Title: 14,15-EET

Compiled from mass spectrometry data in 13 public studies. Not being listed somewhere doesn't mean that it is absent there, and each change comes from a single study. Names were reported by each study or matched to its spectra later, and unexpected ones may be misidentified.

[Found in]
  blood serum (Mus musculus)	4 studies
  blood plasma (Homo sapiens)	3 studies
  liver (Homo sapiens)	1 study
  blood serum (Homo sapiens)	1 study
  heart (Mus musculus)	1 study
  C10 cells (Mus musculus)	1 study
  lung (Mus musculus)	1 study
  blood plasma (Mus musculus)	1 study
  blood plasma (Rattus norvegicus)	1 study

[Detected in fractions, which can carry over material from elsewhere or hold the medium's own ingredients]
  dermal fibroblasts, culture medium (Mus musculus)	1 study

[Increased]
  knock-in mutant cPLA2α virus vs CMV control virus, in cPLA2α knockout, in culture medium of primary dermal fibroblasts from mice: 2.6-fold (n=3)